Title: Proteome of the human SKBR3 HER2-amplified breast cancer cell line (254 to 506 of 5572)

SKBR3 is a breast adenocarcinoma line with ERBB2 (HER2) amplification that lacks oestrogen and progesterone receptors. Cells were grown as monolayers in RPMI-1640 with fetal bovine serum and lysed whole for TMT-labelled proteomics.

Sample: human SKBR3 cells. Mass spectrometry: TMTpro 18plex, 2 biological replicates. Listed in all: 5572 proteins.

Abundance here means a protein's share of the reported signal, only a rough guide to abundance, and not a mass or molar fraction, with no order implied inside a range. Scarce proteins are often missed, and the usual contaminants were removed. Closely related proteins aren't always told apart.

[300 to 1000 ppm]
AARS1 [P49588]; ABCD3 [P28288]; ACACA [Q13085]; ACAT1 [P24752]; ACSL3 [O95573]; ACTN1 [P12814]; AFDN [P55196]; AFG3L2 [Q9Y4W6]; AGL [P35573]; AHSA1 [O95433]; AIFM1 [O95831].
AIMP1 [Q12904]; AKR1A1 [P14550]; AKR7A3 [O95154]; ALDH18A1 [P54886]; ANXA11 [P50995]; ANXA5 [P08758]; AP2A1 [O95782]; AP3B1 [O00203]; AP3D1 [O14617]; API5 [Q9BZZ5]; ARFGEF2 [Q9Y6D5].
ARPC2 [O15144]; ASCC3 [Q8N3C0]; ATIC [P31939]; ATP2A2 [P16615]; ATP2A3 [Q93084]; BCAS1 [O75363]; BIRC6 [Q9NR09]; BZW2 [Q9Y6E2]; CANX [P27824]; CAP1 [Q01518]; CAPN2 [P17655].
CAT [P04040]; CCAR2 [Q8N163]; CDC42 [P60953]; CHD4 [Q14839]; CLIC1 [O00299]; COMT [P21964]; COPG1 [Q9Y678]; CORO1A [P31146]; CPD [O75976]; CPT1A [P50416]; CSDE1 [O75534].
CTNNA1 [P35221]; CUL1 [Q13616]; CUL4B [Q13620]; CYCS [P99999]; DCXR [Q7Z4W1]; DDX23 [Q9BUQ8]; DDX27 [Q96GQ7]; DDX3X [O00571]; DHX15 [O43143]; DHX30 [Q7L2E3]; DLD [P09622].
DNAJB1 [P25685]; DNM1L [O00429]; DNM2 [P50570]; DST [Q03001]; DYNC1LI1 [Q9Y6G9]; ECHS1 [P30084]; EDC4 [Q6P2E9]; EEA1 [Q15075]; EEF1D [P29692]; EEF1G [P26641]; EHD1 [Q9H4M9].
EIF3B [P55884]; EIF3M [Q7L2H7]; EIF4A3 [P38919]; EIF4G2 [P78344]; EIF5 [P55010]; EPB41L1 [Q9H4G0]; ESYT2 [A0FGR8]; FAM3C [Q92520]; FARSB [Q9NSD9]; FH [P07954]; FLII [Q13045].
FOCAD [Q5VW36]; GANAB [Q14697]; GARS1 [P41250]; GFM1 [Q96RP9]; GFPT1 [Q06210]; GGCT [O75223]; GNL3 [Q9BVP2]; GOLGB1 [Q14789]; GPD1L [Q8N335]; GPD2 [P43304]; GSPT1 [P15170].
GSTK1 [Q9Y2Q3]; GTPBP4 [Q9BZE4]; H1-0 [P07305]; HADH [Q16836]; HADHB [P55084]; HK2 [P52789]; HNRNPAB [Q99729]; HNRNPD [Q14103]; HNRNPUL2 [Q1KMD3]; HSPA4 [P34932]; HSPA4L [O95757].
HSPH1 [Q92598]; IARS1 [P41252]; IDH1 [O75874]; IDH3B [O43837]; IGF2R [P11717]; ILF2 [Q12905]; ILF3 [Q12906]; IMMT [Q16891]; IMPDH1 [P20839]; IPO4 [Q8TEX9]; IPO9 [Q96P70].
ITPA [Q9BY32]; ITPR3 [Q14573]; IVD [P26440]; JUP [P14923]; KARS1 [Q15046]; LAD1 [O00515]; LARP1 [Q6PKG0]; LARS1 [Q9P2J5]; LDHB [P07195]; LONP1 [P36776]; LTA4H [P09960].
MACROH2A1 [O75367]; MAP4 [P27816]; MARS1 [P56192]; MATR3 [P43243]; MCM2 [P49736]; MCM5 [P33992]; MDH1 [P40925]; MDN1 [Q9NU22]; MRPS27 [Q92552]; NAA15 [Q9BXJ9]; NAMPT [P43490].
NAPRT [Q6XQN6]; NARS1 [O43776]; NCAPD2 [Q15021]; NCKAP1 [Q9Y2A7]; NDUFS1 [P28331]; NME1 [P15531]; NME2 [P22392]; NOLC1 [Q14978]; NONO [Q15233]; NOP2 [P46087]; NUP155 [O75694].
NUP160 [Q12769]; NUP93 [Q8N1F7]; NUP98 [P52948]; NVL [O15381]; OAT [P04181]; OLA1 [Q9NTK5]; OXSR1 [O95747]; P4HA1 [P13674]; PAICS [P22234]; PARK7 [Q99497]; PCBP1 [Q15365].
PCID2 [Q5JVF3]; PCNA [P12004]; PDIA4 [P13667]; PDXDC1 [Q6P996]; PFKL [P17858]; PFKM [P08237]; PGAM1 [P18669]; PGD [P52209]; PGM1 [P36871]; PNPT1 [Q8TCS8]; POLR2A [P24928].
PPIF [P30405]; PRDX2 [P32119]; PRDX5 [P30044]; PRPF6 [O94906]; PSMC2 [P35998]; PSMD1 [Q99460]; PSMD11 [O00231]; PSMD2 [Q13200]; PSME1 [Q06323]; PYGB [P11216]; RAB3GAP2 [Q9H2M9].
RAB5C [P51148]; RAB7A [P51149]; RAN [P62826]; RANGAP1 [P46060]; RMDN1 [Q96DB5]; RNPEP [Q9H4A4]; RPL10A [P62906]; RPL11 [P62913]; RPL12 [P30050]; RPL18 [Q07020]; RPL23 [P62829].
RPL24 [P83731]; RPL28 [P46779]; RPL3 [P39023]; RPL6 [Q02878]; RPL8 [P62917]; RPN1 [P04843]; RPS11 [P62280]; RPS12 [P25398]; RPS13 [P62277]; RPS16 [P62249]; RRM1 [P23921].
RRP12 [Q5JTH9]; RUVBL1 [Q9Y265]; RUVBL2 [Q9Y230]; S100A11 [P31949]; S100A4 [P26447]; S100A9 [P06702]; SCFD1 [Q8WVM8]; SCP2 [P22307]; SEC23B [Q15437]; SEC24C [P53992]; SEC31A [O94979].
SEPTIN9 [Q9UHD8]; SF3B1 [O75533]; SF3B2 [Q13435]; SHMT2 [P34897]; SHTN1 [A0MZ66]; SKIC3 [Q6PGP7]; SLC3A2 [P08195]; SMARCA5 [O60264]; SMC1A [Q14683]; SMC2 [O95347]; SMC3 [Q9UQE7].
SMC4 [Q9NTJ3]; SMCHD1 [A6NHR9]; SPR [P35270]; SRP72 [O76094]; SRRT [Q9BXP5]; SSRP1 [Q08945]; STAT3 [P40763]; SUCLG2 [Q96I99]; SUSD2 [Q9UGT4]; TES [Q9UGI8]; TJP2 [Q9UDY2].
TKFC [Q3LXA3]; TNKS1BP1 [Q9C0C2]; TNPO1 [Q92973]; TOMM70 [O94826]; TOP1 [P11387]; TRMT10C [Q7L0Y3]; UAP1L1 [Q3KQV9]; UBA6 [A0AVT1]; UBE2O [Q9C0C9]; UGP2 [Q16851]; UNC45A [Q9H3U1].
UPF1 [Q92900]; UQCRC2 [P22695]; USP7 [Q93009]; USP9X [Q93008]; VPS13C [Q709C8]; VWA8 [A3KMH1]; WDR1 [O75083]; WDR36 [Q8NI36]; XPO5 [Q9HAV4]; XPOT [O43592]; XRN2 [Q9H0D6].